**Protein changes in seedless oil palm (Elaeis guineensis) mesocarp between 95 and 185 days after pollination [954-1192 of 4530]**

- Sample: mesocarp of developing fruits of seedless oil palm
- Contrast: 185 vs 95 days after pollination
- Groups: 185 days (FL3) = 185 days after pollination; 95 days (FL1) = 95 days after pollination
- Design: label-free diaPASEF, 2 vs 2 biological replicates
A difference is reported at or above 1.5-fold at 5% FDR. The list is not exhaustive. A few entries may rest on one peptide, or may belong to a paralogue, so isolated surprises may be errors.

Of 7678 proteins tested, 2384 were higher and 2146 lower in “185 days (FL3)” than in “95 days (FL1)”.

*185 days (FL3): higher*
- XP_010905189.1 6-phosphogluconate dehydrogenase, decarboxylating 1, chloroplastic (ncbi_105032435)  4.8×
- XP_010932106.1 psbP domain-containing protein 3, chloroplastic isoform X1 (ncbi_105052847)  4.8×
- XP_010909929.1 tubulin beta-1 chain (ncbi_105035914)  4.7×
- XP_010939741.1 glucose-6-phosphate isomerase 1, chloroplastic (ncbi_105058489)  4.7×
- XP_010904950.1 protein ROOT HAIR DEFECTIVE 3 (ncbi_105032229)  4.7×
- XP_010939220.2 cytosolic sulfotransferase 8 (ncbi_105058121)  4.7×
- XP_010930884.1 long chain acyl-CoA synthetase 9, chloroplastic (ncbi_105051934)  4.6×
- XP_010919004.2 ras-related protein RABA1f (ncbi_105043229)  4.6×
- XP_010919124.2 2-C-methyl-D-erythritol 2,4-cyclodiphosphate synthase, chloroplastic (ncbi_105043318)  4.6×
- XP_010914863.1 heme oxygenase 1, chloroplastic isoform X1 (ncbi_105040158)  4.5×
- XP_010919645.1 chaperone protein dnaJ A6 (ncbi_105043685)  4.5×
- XP_010910782.1 protein BPS1, chloroplastic-like (ncbi_105036744)  4.5×
- XP_010929781.1 norbelladine 4'-O-methyltransferase (ncbi_105051169)  4.5×
- XP_010934528.1 probable acyl-activating enzyme 18, peroxisomal (ncbi_105054652)  4.5×
- XP_010920941.1 mitogen-activated protein kinase 5 (ncbi_105044664)  4.5×
- XP_010916516.1 outer envelope protein 64, chloroplastic isoform X1 (ncbi_105041306)  4.5×
- XP_010931548.1 cysteine proteinase inhibitor 12 (ncbi_105052443)  4.5×
- XP_010910991.2 peroxidase 12-like (ncbi_105036974)  4.5×
- XP_010905827.1 plastid-lipid-associated protein 6, chloroplastic (ncbi_105032929)  4.4×
- XP_010906159.1 glycerophosphodiester phosphodiesterase GDPD6 (ncbi_105033167)  4.4×
- XP_010938787.1 peroxisomal adenine nucleotide carrier 1 isoform X1 (ncbi_105057788)  4.4×
- XP_010913355.1 protein PHOX1 (ncbi_105039069)  4.4×
- XP_010938669.1 eukaryotic peptide chain release factor subunit 1-3 (ncbi_105057682)  4.3×
- XP_010934992.1 pyruvate kinase isozyme G, chloroplastic isoform X1 (ncbi_105055006)  4.3×
- XP_010912143.1 phospholipase A(1) LCAT3 isoform X1 (ncbi_105038135)  4.3×
- XP_010915413.1 phosphoribosylaminoimidazole carboxylase, chloroplastic isoform X1 (ncbi_105040545)  4.3×
- XP_010929510.1 probable 3-beta-hydroxysteroid-Delta(8),Delta(7)-isomerase (ncbi_105050974)  4.3×
- XP_010923043.1 thylakoid ADP,ATP carrier protein, chloroplastic (ncbi_105046228)  4.3×
- XP_029116697.1 alpha carbonic anhydrase 7 (ncbi_105031978)  4.3×
- XP_010914961.1 plastidic ATP/ADP-transporter (ncbi_105040231)  4.3×
- XP_010917535.1 6-phosphogluconate dehydrogenase, decarboxylating 3, chloroplastic (ncbi_105042133)  4.3×
- XP_010934752.1 FT-interacting protein 3 (ncbi_105054838)  4.3×
- XP_029120140.1 alpha carbonic anhydrase 7-like (ncbi_105043002)  4.3×
- XP_010908963.1 cytokinin riboside 5'-monophosphate phosphoribohydrolase LOG8 (ncbi_105035179)  4.3×
- XP_010928864.1 outer envelope protein 80, chloroplastic (ncbi_105050509)  4.3×
- XP_010925271.1 plastidic ATP/ADP-transporter (ncbi_105047861)  4.3×
- XP_010931983.1 protein RETICULATA-RELATED 4, chloroplastic (ncbi_105052745)  4.3×
- XP_010935681.1 probable voltage-gated potassium channel subunit beta (ncbi_105055548)  4.3×
- XP_010914944.1 derlin-1 (ncbi_105040211)  4.3×
- XP_010939037.1 geranylgeranyl pyrophosphate synthase, chloroplastic/chromoplastic (ncbi_105057980)  4.3×
- XP_010929545.1 desiccation-related protein PCC13-62 (ncbi_105050998)  4.3×
- XP_010911123.2 pyruvate kinase isozyme G, chloroplastic (ncbi_105037122)  4.2×
- XP_010904589.1 probable inorganic phosphate transporter 1-4 (ncbi_105031976)  4.2×
- XP_010907919.1 probable protein phosphatase 2C 33 (ncbi_105034442)  4.2×
- XP_010912025.1 nicotinate phosphoribosyltransferase 2 (ncbi_105038039)  4.2×
- ncbi_105048874  4.2×
- XP_010917912.1 sucrose-phosphatase 2 isoform X1 (ncbi_105042413)  4.2×
- XP_010905778.1 serine protease SPPA, chloroplastic isoform X1 (ncbi_105032884)  4.2×
- XP_010918173.1 prolyl endopeptidase (ncbi_105042585)  4.2×
- XP_019704990.1 7-deoxyloganetin glucosyltransferase (ncbi_105041939)  4.2×
- XP_010942302.1 acetyl-coenzyme A synthetase, chloroplastic/glyoxysomal (ncbi_105060336)  4.2×
- XP_010925610.2 aspartate aminotransferase, mitochondrial (ncbi_105048107)  4.2×
- XP_010920282.1 pre-mRNA-processing factor 39 (ncbi_105044172)  4.2×
- XP_010905194.1 norbelladine 4'-O-methyltransferase isoform X1 (ncbi_105032438)  4.1×
- XP_010940690.1 FAD synthase isoform X1 (ncbi_105059165)  4.1×
- NP_001306837.1 agamous-like MADS-box protein AGL9 homolog (ncbi_105042148)  4.1×
- XP_010907327.1 ARF guanine-nucleotide exchange factor GNOM (ncbi_105034005)  4.1×
- XP_010909818.1 NDR1/HIN1-like protein 12 (ncbi_105035820)  4.1×
- XP_010913626.1 zinc finger protein CONSTANS-LIKE 4 (ncbi_105039245)  4.1×
- XP_010925636.1 peroxisome biogenesis protein 7 (ncbi_105048127)  4.1×

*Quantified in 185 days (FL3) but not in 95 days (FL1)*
- XP_010923587.1 probable inactive purple acid phosphatase 2 (ncbi_105046634)  2/2 replicates
- XP_010938443.1 metal tolerance protein 2 (ncbi_105057506)  2/2 replicates
- XP_010907613.1 putative DUF21 domain-containing protein At3g13070, chloroplastic (ncbi_105034243)  2/2 replicates
- XP_010913025.1 uncharacterized protein LOC105038818 (ncbi_105038818)  2/2 replicates
- XP_010923201.1 ras-related protein Rab2BV isoform X1 (ncbi_105046343)  2/2 replicates
- XP_029120312.1 probable staphylococcal-like nuclease CAN1 isoform X1 (ncbi_105044760)  2/2 replicates
- XP_029119364.1 laccase-15 (ncbi_105041673)  2/2 replicates
- XP_019706783.2 polygalacturonase-like (ncbi_105056874)  2/2 replicates
- XP_029119105.1 lon protease homolog, mitochondrial isoform X1 (ncbi_105040776)  2/2 replicates
- XP_019701384.1 isoflavone reductase homolog isoform X1 (ncbi_105060630)  2/2 replicates
- XP_010910873.1 cysteine-rich repeat secretory protein 55 (ncbi_105036844)  2/2 replicates
- XP_010939415.1 zeaxanthin epoxidase, chloroplastic (ncbi_105058237)  2/2 replicates
- XP_010934793.1 beta-amylase 2, chloroplastic isoform X1 (ncbi_105054866)  2/2 replicates
- XP_010918922.1 ras-related protein RABC2a isoform X1 (ncbi_105043174)  2/2 replicates
- XP_010942425.1 peroxisomal adenine nucleotide carrier 1 (ncbi_105060431)  2/2 replicates
- XP_010928928.1 protein DEFECTIVE IN EXINE FORMATION 1 isoform X1 (ncbi_105050552)  2/2 replicates
- XP_010916203.1 uncharacterized protein LOC105041099 (ncbi_105041099)  2/2 replicates
- XP_010916119.1 probable phosphoinositide phosphatase SAC9 (ncbi_105041027)  2/2 replicates
- XP_010942592.1 putative UDP-rhamnose:rhamnosyltransferase 1 (ncbi_105060533)  2/2 replicates
- XP_010941704.1 ALA-interacting subunit 1 isoform X1 (ncbi_105059901)  2/2 replicates
- XP_010911066.1 1,4-dihydroxy-2-naphthoyl-CoA thioesterase 1 (ncbi_105037062)  2/2 replicates
- XP_010915493.1 peroxidase P7 (ncbi_105040598)  2/2 replicates
- XP_010937594.1 uncharacterized protein C24B11.05 (ncbi_105056921)  2/2 replicates
- XP_010926536.1 putative cysteine-rich receptor-like protein kinase 23 (ncbi_105048790)  2/2 replicates
- XP_010934062.1 uncharacterized protein LOC105054269 (ncbi_105054269)  2/2 replicates
- XP_010913294.1 anthocyanidin 3-O-glucosyltransferase 2 (ncbi_105039019)  2/2 replicates
- XP_010911412.1 beta-galactosidase, partial (ncbi_105037448)  2/2 replicates
- XP_010921055.1 CASP-like protein 4B4 (ncbi_105044757)  2/2 replicates
- XP_010923187.1 UDP-glycosyltransferase 76F1 (ncbi_105046326)  2/2 replicates
- XP_010931694.1 AP-1 complex subunit sigma-1 (ncbi_105052553)  2/2 replicates
- XP_010917452.1 transmembrane protein 87A isoform X1 (ncbi_105042044)  2/2 replicates
- XP_010911939.1 histone deacetylase 8 (ncbi_105037986)  2/2 replicates
- XP_010905995.1 glucan endo-1,3-beta-glucosidase 14 isoform X1 (ncbi_105033046)  2/2 replicates
- XP_010934327.1 phenylalanine ammonia-lyase (ncbi_105054501)  2/2 replicates
- XP_010910425.1 protein ABHD11 (ncbi_105036346)  2/2 replicates
- XP_010912554.1 1-aminocyclopropane-1-carboxylate oxidase (ncbi_105038434)  2/2 replicates
- XP_010914628.1 uncharacterized protein LOC105039976 (ncbi_105039976)  2/2 replicates
- XP_010919383.1 cytochrome P450 84A1 (ncbi_105043511)  2/2 replicates
- XP_010930922.1 PTI1-like tyrosine-protein kinase 3 (ncbi_105051959)  2/2 replicates
- XP_010913121.1 probable sodium/metabolite cotransporter BASS3, chloroplastic isoform X1 (ncbi_105038904)  2/2 replicates
- XP_010930697.1 protein disulfide isomerase-like 5-4 isoform X1 (ncbi_105051791)  2/2 replicates
- XP_010909080.1 cytochrome P450 71A1 (ncbi_105035265)  2/2 replicates
- XP_010905796.1 long chain acyl-CoA synthetase 6, peroxisomal (ncbi_105032905)  2/2 replicates
- XP_010922570.1 flavanone 3-dioxygenase 2 (ncbi_105045846)  2/2 replicates
- XP_010939168.1 protein root UVB sensitive 3 isoform X1 (ncbi_105058081)  2/2 replicates
- XP_010919834.1 regulator of nonsense transcripts 1 homolog (ncbi_105043814)  2/2 replicates
- XP_010919044.1 mitochondrial intermediate peptidase, mitochondrial (ncbi_105043263)  2/2 replicates
- XP_010941482.1 S-adenosylmethionine synthase (ncbi_105059754)  2/2 replicates
- XP_010916049.1 D-aminoacyl-tRNA deacylase (ncbi_105040977)  2/2 replicates
- XP_010921930.1 scarecrow-like protein 3 (ncbi_105045369)  2/2 replicates
- XP_010913432.1 uncharacterized protein LOC105039122 (ncbi_105039122)  2/2 replicates
- XP_010938702.1 inactive beta-amylase 9 (ncbi_105057705)  2/2 replicates
- XP_010916088.1 chalcone synthase (ncbi_105041005)  2/2 replicates
- XP_010929780.1 exocyst complex component EXO70B1-like (ncbi_105051168)  2/2 replicates
- XP_010918589.1 myosin-11 (ncbi_105042917)  2/2 replicates
- XP_010907484.1 protein STAY-GREEN homolog, chloroplastic (ncbi_105034133)  2/2 replicates
- XP_010927141.1 protein arginine N-methyltransferase 5 (ncbi_105049252)  2/2 replicates
- XP_010920666.1 short-chain dehydrogenase TIC 32, chloroplastic (ncbi_105044453)  2/2 replicates
- XP_010939721.1 pentatricopeptide repeat-containing protein At5g09450, mitochondrial (ncbi_105058470)  2/2 replicates

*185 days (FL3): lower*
- XP_029120028.1 uncharacterized protein LOC105043906 (ncbi_105043906)  4.8×
- XP_010906466.1 perakine reductase (ncbi_105033395)  4.8×
- XP_010917764.1 FCS-Like Zinc finger 8 (ncbi_105042310)  4.8×
- XP_010927749.1 G-type lectin S-receptor-like serine/threonine-protein kinase At2g19130 (ncbi_105049707)  4.8×
- XP_010911091.2 protein SGT1 homolog (ncbi_105037086)  4.8×
- XP_029122472.1 G-type lectin S-receptor-like serine/threonine-protein kinase LECRK3 isoform X1 (ncbi_105049604)  4.7×
- XP_010918326.1 NADH dehydrogenase [ubiquinone] 1 beta subcomplex subunit 7 (ncbi_105042727)  4.7×
- XP_010908457.1 lysM domain-containing GPI-anchored protein 1 (ncbi_105034846)  4.7×
- XP_010914852.1 short-chain dehydrogenase reductase 3b (ncbi_105040145)  4.7×
- XP_010913592.1 probable inactive 2-oxoglutarate-dependent dioxygenase AOP2 (ncbi_105039213)  4.7×
- XP_010919027.1 peroxidase 5-like (ncbi_105043251)  4.6×
- XP_010913491.1 LOW QUALITY PROTEIN: GPI ethanolamine phosphate transferase 1 (ncbi_105039157)  4.6×
- XP_010938405.1 sm-like protein LSM4 (ncbi_105057481)  4.6×
- XP_010927790.2 G-type lectin S-receptor-like serine/threonine-protein kinase At2g19130, partial (ncbi_105049742)  4.6×
- XP_010926507.1 non-specific lipid-transfer protein 2 (ncbi_105048762)  4.6×
- XP_019703028.1 subtilisin-like protease SBT1.7 (ncbi_105035870)  4.6×
- XP_010924005.1 multiple organellar RNA editing factor 9, chloroplastic (ncbi_105046949)  4.6×
- XP_010939739.1 protein CURVATURE THYLAKOID 1D, chloroplastic (ncbi_105058487)  4.6×
- XP_010926331.1 cytochrome c oxidase subunit 6b-1 (ncbi_105048643)  4.6×
- XP_019703286.1 cytochrome b-c1 complex subunit 6 (ncbi_105038450)  4.5×
- XP_010919426.1 subtilisin-like protease SBT1.2 (ncbi_105043551)  4.5×
- XP_010912459.1 40S ribosomal protein S10-1 isoform X1 (ncbi_105038368)  4.5×
- XP_010920151.1 thiosulfate sulfurtransferase 18 isoform X1 (ncbi_105044061)  4.5×
- XP_010904912.1 uncharacterized protein At4g28440 (ncbi_105032226)  4.5×
- XP_010913135.1 60S ribosomal protein L31 (ncbi_105038913)  4.5×
- XP_010933361.1 probable aquaporin PIP2-6 (ncbi_105053778)  4.5×
- XP_029118222.1 uncharacterized protein At5g08430 isoform X1 (ncbi_105034417)  4.5×
- XP_010924482.1 RGG repeats nuclear RNA binding protein A (ncbi_105047307)  4.5×
- XP_010939269.1 glucan endo-1,3-beta-glucosidase 7 (ncbi_105058145)  4.5×
- XP_010922429.1 caffeoylshikimate esterase (ncbi_105045747)  4.5×
- XP_010932820.1 1,2-dihydroxy-3-keto-5-methylthiopentene dioxygenase 1 (ncbi_105053394)  4.5×
- XP_010912324.1 cysteine and histidine-rich domain-containing protein RAR1 isoform X1 (ncbi_105038274)  4.4×
- XP_010935208.1 GDSL esterase/lipase At4g16230 isoform X1 (ncbi_105055164)  4.4×
- XP_010906670.1 aspartyl protease family protein At5g10770 (ncbi_105033514)  4.4×
- XP_010935193.1 mavicyanin (ncbi_105055149)  4.4×
- XP_019704943.1 serine/threonine-protein kinase SAPK2 isoform X1 (ncbi_105041929)  4.4×
- XP_010939670.1 protein EXORDIUM-like 1 (ncbi_105058432)  4.4×
- XP_010923844.1 ATP synthase gamma chain 1, chloroplastic (ncbi_105046816)  4.4×
- XP_010939841.1 protein STRUBBELIG-RECEPTOR FAMILY 6 isoform X1 (ncbi_105058576)  4.4×
- XP_010917773.1 cytochrome c oxidase assembly protein COX19 (ncbi_105042315)  4.4×
- XP_010939158.1 PLASMODESMATA CALLOSE-BINDING PROTEIN 3 (ncbi_105058073)  4.3×
- XP_010916890.1 uncharacterized protein LOC105041623 (ncbi_105041623)  4.3×
- XP_010907703.1 signal recognition particle 14 kDa protein (ncbi_105034303)  4.3×
- XP_010924305.1 60S acidic ribosomal protein P2A (ncbi_105047187)  4.3×
- XP_019703249.1 pectinesterase (ncbi_105036793)  4.3×
- XP_010932333.1 probable pectinesterase/pectinesterase inhibitor 12 (ncbi_105053031)  4.3×
- XP_010922738.1 non-specific lipid-transfer protein 1 (ncbi_105045976)  4.3×
- XP_019708292.1 LOW QUALITY PROTEIN: trihelix transcription factor ASR3-like (ncbi_105051091)  4.3×
- XP_010934050.1 RRP15-like protein (ncbi_105054260)  4.3×
- XP_010926358.1 protein CutA 1, chloroplastic (ncbi_105048663)  4.2×
- XP_010927893.1 calreticulin-3 (ncbi_105049829)  4.2×
- XP_010925322.1 nuclear pore complex protein NUP50B (ncbi_105047896)  4.2×
- XP_010929208.1 cytochrome c oxidase subunit 6b-3 isoform X1 (ncbi_105050763)  4.2×
- XP_019710357.1 mitochondrial zinc maintenance protein 1, mitochondrial (ncbi_105057473)  4.2×
- XP_010939747.1 peptidyl-prolyl cis-trans isomerase FKBP12 isoform X2 (ncbi_105058494)  4.2×
- XP_010930195.1 nicotinamidase 1 (ncbi_105051440)  4.2×
- XP_010910643.2 LOW QUALITY PROTEIN: receptor protein kinase TMK1 (ncbi_105036588)  4.2×
- XP_010923803.1 probable glutathione S-transferase parA (ncbi_105046780)  4.2×
- XP_010926819.1 50S ribosomal protein L27, chloroplastic (ncbi_105048988)  4.1×
- XP_019706932.1 suppressor protein SRP40 isoform X1 (ncbi_105046698)  4.1×

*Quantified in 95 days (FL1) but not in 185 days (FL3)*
- XP_010933935.1 histone H1 (ncbi_105054185)  2/2 replicates
- XP_010913500.1 uncharacterized protein LOC105039156 (ncbi_105039156)  2/2 replicates
- XP_010926262.1 inositol-3-phosphate synthase (ncbi_105048608)  2/2 replicates
- XP_010915581.1 PLASMODESMATA CALLOSE-BINDING PROTEIN 5 (ncbi_105040650)  2/2 replicates
- XP_029118658.1 photosynthetic NDH subunit of subcomplex B 3, chloroplastic isoform X1 (ncbi_105039410)  2/2 replicates
- XP_010911168.2 G-type lectin S-receptor-like serine/threonine-protein kinase LECRK3, partial (ncbi_105037174)  2/2 replicates
- XP_010928453.1 ribosome biogenesis protein BRX1 homolog 1 isoform X1 (ncbi_105050219)  2/2 replicates
- XP_010916767.1 uncharacterized protein LOC105041504 (ncbi_105041504)  2/2 replicates
- XP_010914260.1 pentatricopeptide repeat-containing protein At1g79490, mitochondrial (ncbi_105039704)  2/2 replicates
- XP_010912455.1 RNA-binding protein 39 (ncbi_105038363)  2/2 replicates
- XP_010917427.1 peroxiredoxin Q, chloroplastic (ncbi_105042023)  2/2 replicates
- XP_010929233.1 receptor-like protein kinase (ncbi_105050779)  2/2 replicates
- XP_010930090.1 protein DETOXIFICATION 40-like isoform X1 (ncbi_105051378)  2/2 replicates
- XP_010941216.1 glycine cleavage system H protein 3, mitochondrial-like (ncbi_105059577)  2/2 replicates
- XP_019704008.1 BEL1-like homeodomain protein 1 (ncbi_105038319)  2/2 replicates
- XP_010905263.1 probable esterase D14L (ncbi_105032505)  2/2 replicates
- XP_010937759.2 protein MODIFIER OF SNC1 11 (ncbi_105057025)  2/2 replicates
- XP_019707167.1 transcription factor TCP20 isoform X1 (ncbi_105048982)  2/2 replicates
- XP_010913580.1 replication stress response regulator SDE2 (ncbi_105039199)  2/2 replicates
- XP_010920847.1 zinc finger CCCH domain-containing protein 33 (ncbi_105044598)  2/2 replicates
- XP_010933596.1 serine/threonine-protein kinase D6PKL1 (ncbi_105053948)  2/2 replicates
- XP_010940066.1 uncharacterized protein LOC105058741 (ncbi_105058741)  2/2 replicates
- XP_010911113.2 beta-glucosidase 12 (ncbi_105037109)  2/2 replicates
- XP_010941489.2 protein MODIFIER OF SNC1 1 (ncbi_105059760)  2/2 replicates
- XP_010907495.1 ER membrane protein complex subunit 4 (ncbi_105034146)  2/2 replicates
- XP_010942248.1 amino acid transporter AVT6A (ncbi_105060295)  2/2 replicates
- XP_010934756.1 AT-hook motif nuclear-localized protein 9 (ncbi_105054839)  2/2 replicates
- XP_010936327.1 beta-glucosidase 6 isoform X1 (ncbi_105055978)  2/2 replicates
- XP_010942068.1 uncharacterized protein LOC105060158 isoform X1 (ncbi_105060158)  2/2 replicates
- XP_010913663.1 fasciclin-like arabinogalactan protein 14 (ncbi_105039268)  2/2 replicates
- XP_019707110.1 uncharacterized protein LOC105048618 isoform X1 (ncbi_105048618)  2/2 replicates
- XP_010937801.1 protein IQ-DOMAIN 1 (ncbi_105057060)  2/2 replicates
- XP_010937110.1 heterogeneous nuclear ribonucleoprotein F (ncbi_105056569)  2/2 replicates
- XP_010919472.1 thylakoid lumenal protein TL20.3, chloroplastic isoform X1 (ncbi_105043590)  2/2 replicates
- XP_010908319.1 cytochrome b561 and DOMON domain-containing protein At3g25290 (ncbi_105034752)  2/2 replicates
- XP_010929907.1 fatty-acid-binding protein 1 (ncbi_105051258)  2/2 replicates
- XP_010929988.1 dentin sialophosphoprotein isoform X1 (ncbi_105051317)  2/2 replicates
- XP_010914706.1 tRNA:m(4)X modification enzyme TRM13 homolog isoform X1 (ncbi_105040026)  2/2 replicates
- XP_010908239.1 eukaryotic translation initiation factor 5A-2 (ncbi_105034691)  2/2 replicates
- XP_010920167.1 thaumatin-like protein 1 (ncbi_105044070)  2/2 replicates
- XP_010929676.1 RING finger protein 10 (ncbi_105051086)  2/2 replicates
- XP_010935204.1 cytochrome P450 71A1 isoform X1 (ncbi_105055159)  2/2 replicates
- XP_010941297.1 acyl-CoA-binding domain-containing protein 5 isoform X1 (ncbi_105059625)  2/2 replicates
- XP_029119493.1 momilactone A synthase isoform X1 (ncbi_105042151)  2/2 replicates
- XP_010929103.1 serine/threonine-protein kinase fray2 (ncbi_105050690)  2/2 replicates
- XP_010916097.1 chlorophyll a-b binding protein of LHCII type 1 (ncbi_105041013)  2/2 replicates
- XP_010920942.1 probable LRR receptor-like serine/threonine-protein kinase At1g67720 (ncbi_105044665)  2/2 replicates
- XP_010927629.1 glycine-rich RNA-binding protein 4, mitochondrial (ncbi_105049609)  2/2 replicates
- XP_010936439.1 protein DROOPING LEAF (ncbi_105056072)  2/2 replicates
- XP_010921883.1 chromatin-remodeling ATPase INO80 (ncbi_105045339)  2/2 replicates
- XP_019705207.1 uncharacterized protein LOC109505712 (ncbi_109505712)  2/2 replicates
- XP_019703044.1 ABSCISIC ACID-INSENSITIVE 5-like protein 2 isoform X1 (ncbi_105038096)  2/2 replicates
- XP_029118797.1 calreticulin (ncbi_105039926)  2/2 replicates
- XP_010916509.1 peptidyl-prolyl cis-trans isomerase FKBP17-2, chloroplastic (ncbi_105041300)  2/2 replicates
- XP_010934679.1 ATP-dependent DNA helicase 2 subunit KU80 isoform X1 (ncbi_105054786)  2/2 replicates
- XP_010930149.1 transcription factor bHLH129 isoform X1 (ncbi_105051406)  2/2 replicates
- XP_010927232.1 uncharacterized protein LOC105049315 isoform X1 (ncbi_105049315)  2/2 replicates
- XP_010912420.1 protein PLASTID TRANSCRIPTIONALLY ACTIVE 7 isoform X1 (ncbi_105038343)  2/2 replicates
- XP_010939800.1 geranylgeranyl diphosphate reductase, chloroplastic (ncbi_105058545)  2/2 replicates
- XP_010933639.1 protein FLOURY ENDOSPERM 6, chloroplastic (ncbi_105053977)  2/2 replicates